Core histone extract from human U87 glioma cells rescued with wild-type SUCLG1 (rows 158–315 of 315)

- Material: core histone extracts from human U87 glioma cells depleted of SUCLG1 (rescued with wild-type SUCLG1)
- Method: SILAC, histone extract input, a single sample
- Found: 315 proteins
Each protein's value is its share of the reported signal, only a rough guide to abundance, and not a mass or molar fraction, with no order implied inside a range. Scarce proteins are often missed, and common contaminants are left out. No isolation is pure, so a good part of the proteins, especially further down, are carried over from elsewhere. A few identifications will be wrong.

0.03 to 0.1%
Gene	Protein	Known location
ACTN4	Alpha-actinin-4	nucleus and cytoplasm
BANF1	Barrier-to-autointegration factor	nucleus and chromosome
BTF3	Transcription factor BTF3	cytoplasm and nucleus
CALM3/CALM2/CALM1	Calmodulin-3	cytoplasm and cytoskeleton
CNN3	Calponin-3	
COX6C	Cytochrome c oxidase subunit 6C	mitochondrion
CSRP1	Cysteine and glycine-rich protein 1	nucleus
CWC15	Spliceosome-associated protein CWC15 homolog	nucleus
DYNLL2	Dynein light chain 2, cytoplasmic	cytoplasm and cytoskeleton
GTF2F1	General transcription factor IIF subunit 1	nucleus
HNRNPA1/HNRNPA1L3/HNRNPA1L2	Heterogeneous nuclear ribonucleoprotein A1	nucleus and cytoplasm
HNRNPU	Heterogeneous nuclear ribonucleoprotein U	nucleus and chromosome
NDUFA8	NADH dehydrogenase [ubiquinone] 1 alpha subcomplex subunit 8	mitochondrion
NDUFS5	NADH dehydrogenase [ubiquinone] iron-sulfur protein 5	mitochondrion
PABPC1	Polyadenylate-binding protein 1	cytoplasm and stress granule
PCBP2	Poly(rC)-binding protein 2	nucleus and cytoplasm
PIN4	Peptidyl-prolyl cis-trans isomerase NIMA-interacting 4	nucleus and nucleolus
RPL22	Large ribosomal subunit protein eL22	cytoplasm
RPL9	Large ribosomal subunit protein uL6	cytoplasm
SEPTIN2	Septin-2	cytoplasm and cytoskeleton
SNRPE	Small nuclear ribonucleoprotein E	cytoplasm and cytosol
SNU13	NHP2-like protein 1	nucleus and nucleolus
SNW1	SNW domain-containing protein 1	nucleus
TPM2	Tropomyosin beta chain	cytoplasm and cytoskeleton
TPM4	Tropomyosin alpha-4 chain	cytoplasm and cytoskeleton
UBC/UBB/RPS27A/…	Polyubiquitin-C	cytoplasm and nucleus
UQCRFS1/UQCRFS1P1	Cytochrome b-c1 complex subunit Rieske, mitochondrial	mitochondrion
YWHAZ/YWHAQ/SFN/…	14-3-3 protein zeta/delta	cytoplasm and melanosome

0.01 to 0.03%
Gene name	Protein name	Known location
APEX1	DNA repair nuclease/redox regulator APEX1	nucleus and nucleolus
ARGLU1	Arginine and glutamate-rich protein 1	nucleus and chromosome
ARPC3	Actin-related protein 2/3 complex subunit 3	cytoplasm and cytoskeleton
C19orf53	Leydig cell tumor 10 kDa protein homolog	
CCDC124	Coiled-coil domain-containing protein 124	cytoplasm and cytoskeleton
COX5A	Cytochrome c oxidase subunit 5A, mitochondrial	mitochondrion
DAP	Death-associated protein 1	
DDX39B	Spliceosome RNA helicase DDX39B	nucleus and cytoplasm
DPY30	Protein dpy-30 homolog	nucleus and Golgi
EBNA1BP2	Probable rRNA-processing protein EBP2	nucleus and nucleolus
EIF1/EIF1B	Eukaryotic translation initiation factor 1	cytoplasm
ELAVL1	ELAV-like protein 1	cytoplasm and nucleus
FLNA	Filamin-A	cytoplasm and cell cortex
GLIPR2	Golgi-associated plant pathogenesis-related protein 1	Golgi
GNG12	Guanine nucleotide-binding protein G(I)/G(S)/G(O) subunit gamma-12	cell membrane
H2BC18	Histone H2B type 2-F	nucleus and chromosome
HMGN3	High mobility group nucleosome-binding domain-containing protein 3	nucleus
HMGN4	High mobility group nucleosome-binding domain-containing protein 4	nucleus
ILF2	Interleukin enhancer-binding factor 2	nucleus and nucleolus
KRR1	KRR1 small subunit processome component homolog	nucleus and nucleolus
LASP1	LIM and SH3 domain protein 1	cytoplasm and cell cortex
LRRC59	Leucine-rich repeat-containing protein 59	microsome membrane and endoplasmic reticulum
MANF	Mesencephalic astrocyte-derived neurotrophic factor	secreted and endoplasmic reticulum
MAP1B	Microtubule-associated protein 1B	cytoplasm and cytoskeleton
MRPL12	Large ribosomal subunit protein bL12m	mitochondrion
MYL6	Myosin light polypeptide 6	
NDUFA7	NADH dehydrogenase [ubiquinone] 1 alpha subcomplex subunit 7	mitochondrion
NHP2	H/ACA ribonucleoprotein complex subunit 2	nucleus and nucleolus
NUSAP1	Nucleolar and spindle-associated protein 1	cytoplasm and nucleus
OCIAD2	OCIA domain-containing protein 2	endosome and mitochondrion
PALLD	Palladin	cytoplasm and cytoskeleton
PCBP1	Poly(rC)-binding protein 1	nucleus and cytoplasm
PDLIM7	PDZ and LIM domain protein 7	cytoplasm and cytoskeleton
POLDIP3	Polymerase delta-interacting protein 3	nucleus and cytoplasm
PPIA	Peptidyl-prolyl cis-trans isomerase A	cytoplasm and secreted
RDX	Radixin	cell membrane and cytoplasm
RPL10	Large ribosomal subunit protein uL16	cytoplasm
RPL11	Large ribosomal subunit protein uL5	nucleus and nucleolus
RPL7L1	Ribosomal protein uL30-like	
RPLP0/RPLP0P6	Large ribosomal subunit protein uL10	nucleus and cytoplasm
RRBP1	Ribosome-binding protein 1	endoplasmic reticulum
SAP18	Histone deacetylase complex subunit SAP18	nucleus and cytoplasm
SDF2	Stromal cell-derived factor 2	secreted
SEPTIN9	Septin-9	cytoplasm and cytoskeleton
SERF2	Small EDRK-rich factor 2	
SF3B2	Splicing factor 3B subunit 2	nucleus
SF3B6	Splicing factor 3B subunit 6	nucleus
SMARCE1	SWI/SNF-related matrix-associated actin-dependent regulator of chromatin subfamily E member 1	nucleus
SNRPA1	U2 small nuclear ribonucleoprotein A'	nucleus
SNRPG/SNRPGP15	Small nuclear ribonucleoprotein G	cytoplasm and cytosol
SOX2/SOX3/SOX1/…	Transcription factor SOX-2	nucleus and cytoplasm
SRRM1	Serine/arginine repetitive matrix protein 1	nucleus
TIMM13	Mitochondrial import inner membrane translocase subunit Tim13	mitochondrion
TIMM8A	Mitochondrial import inner membrane translocase subunit Tim8 A	mitochondrion
TMPO	Lamina-associated polypeptide 2, isoforms beta/gamma	nucleus and cytoplasm
TPM3	Tropomyosin alpha-3 chain	cytoplasm and cytoskeleton
WBP11	WW domain-binding protein 11	nucleus and cytoplasm
ZNF207	BUB3-interacting and GLEBS motif-containing protein ZNF207	nucleus and chromosome
ZNF22	Zinc finger protein 22	nucleus
ZYX	Zyxin	cytoplasm and cytoskeleton

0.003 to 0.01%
Gene	Protein name	Known location
AK2	Adenylate kinase 2, mitochondrial	mitochondrion
ARPC4	Actin-related protein 2/3 complex subunit 4	cytoplasm and cytoskeleton
ATP6V1G1/ATP6V1G2	V-type proton ATPase subunit G 1	apical cell membrane
BAG2	BAG family molecular chaperone regulator 2	
BRIX1	Ribosome biogenesis protein BRX1 homolog	nucleus and nucleolus
BUD31	Protein BUD31 homolog	nucleus
CBX5	Chromobox protein homolog 5	nucleus and chromosome
CCDC137	Coiled-coil domain-containing protein 137	chromosome
CETN2	Centrin-2	cytoplasm and cytoskeleton
CLTA	Clathrin light chain A	cytoplasmic vesicle membrane and membrane
COX7C	Cytochrome c oxidase subunit 7C, mitochondrial	mitochondrion
CYCS	Cytochrome c	mitochondrion
EEF1B2	Elongation factor 1-beta	
FYTTD1	UAP56-interacting factor	nucleus and nucleoplasm
GTF2F2	General transcription factor IIF subunit 2	nucleus
HNRNPA0	Heterogeneous nuclear ribonucleoprotein A0	nucleus
HNRNPAB	Heterogeneous nuclear ribonucleoprotein A/B	nucleus and cytoplasm
IGFBP7	Insulin-like growth factor-binding protein 7	secreted
ILF3	Interleukin enhancer-binding factor 3	nucleus and nucleolus
LLPH	Protein LLP homolog	nucleus and nucleolus
LYAR	Cell growth-regulating nucleolar protein	nucleus and nucleolus
MCTS1/MCTS2	Malignant T-cell-amplified sequence 1	cytoplasm
MECP2	Methyl-CpG-binding protein 2	nucleus
MRRF	Ribosome-recycling factor, mitochondrial	mitochondrion
NACA	Nascent polypeptide-associated complex subunit alpha, muscle-specific form	cytoplasm and nucleus
NDUFA2	NADH dehydrogenase [ubiquinone] 1 alpha subcomplex subunit 2	mitochondrion
NDUFV2	NADH dehydrogenase [ubiquinone] flavoprotein 2, mitochondrial	mitochondrion
NHERF2	Na(+)/H(+) exchange regulatory cofactor NHE-RF2	endomembrane system and nucleus
NIFK	MKI67 FHA domain-interacting nucleolar phosphoprotein	nucleus and nucleolus
NUCKS1	Nuclear ubiquitous casein and cyclin-dependent kinase substrate 1	nucleus and chromosome
NUDT21	Cleavage and polyadenylation specificity factor subunit 5	nucleus and cytoplasm
NUMA1	Nuclear mitotic apparatus protein 1	nucleus and nucleoplasm
OCIAD1	OCIA domain-containing protein 1	endosome
PA2G4	Proliferation-associated protein 2G4	cytoplasm and nucleus
RAN	GTP-binding nuclear protein Ran	nucleus and cytoplasm
RCC1	Regulator of chromosome condensation	nucleus and chromosome
RPF2	Ribosome production factor 2 homolog	nucleus and nucleolus
RPL5	Large ribosomal subunit protein uL18	cytoplasm and nucleus
RRS1	Ribosome biogenesis regulatory protein homolog	nucleus and nucleolus
RSL1D1	Ribosomal L1 domain-containing protein 1	nucleus and nucleolus
RUVBL1	RuvB-like 1	nucleus and nucleoplasm
S100A16	Protein S100-A16	nucleus and nucleolus
SLIRP	SRA stem-loop-interacting RNA-binding protein, mitochondrial	mitochondrion and nucleus
SLX9	Ribosome biogenesis protein SLX9 homolog	nucleus and nucleolus
SNRPB2	U2 small nuclear ribonucleoprotein B''	nucleus
SRP19	Signal recognition particle 19 kDa protein	cytoplasm and nucleus
SRSF11	Serine/arginine-rich splicing factor 11	nucleus
TRIR	Telomerase RNA component interacting RNase	
TXLNA	Alpha-taxilin	
VASP	Vasodilator-stimulated phosphoprotein	cytoplasm and cytoskeleton
YWHAE	14-3-3 protein epsilon	nucleus and cytoplasm
ZNF512B	Zinc finger protein 512B	nucleus

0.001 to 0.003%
Gene	Name	Known location
CAST	Calpastatin	
DNAJC19	Mitochondrial import inner membrane translocase subunit TIM14	mitochondrion
DNAJC8	DnaJ homolog subfamily C member 8	nucleus
EZR	Ezrin	apical cell membrane and cell projection
G3BP2	Ras GTPase-activating protein-binding protein 2	cytoplasm and stress granule
LRPAP1	Alpha-2-macroglobulin receptor-associated protein	rough endoplasmic reticulum lumen and endoplasmic reticulum
LSM4	U6 snRNA-associated Sm-like protein LSm4	nucleus
MDH2	Malate dehydrogenase, mitochondrial	mitochondrion
MRPL14	Large ribosomal subunit protein uL14m	mitochondrion
PQBP1	Polyglutamine-binding protein 1	nucleus and cytoplasmic granule
SSBP1	Single-stranded DNA-binding protein, mitochondrial	mitochondrion
STAU1	Double-stranded RNA-binding protein Staufen homolog 1	cytoplasm and rough endoplasmic reticulum
VCL	Vinculin	cell membrane and cell junction

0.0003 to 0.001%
Gene name	Description	Known location
ACTN1	Alpha-actinin-1	cytoplasm and cytoskeleton
CNBP	CCHC-type zinc finger nucleic acid binding protein	nucleus and cytoplasm
HSPA8	Heat shock cognate 71 kDa protein	cytoplasm and melanosome
TAGLN2	Transgelin-2	

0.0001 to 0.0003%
Symbol	Name	Known location
PPP1R10	Serine/threonine-protein phosphatase 1 regulatory subunit 10	nucleus and chromosome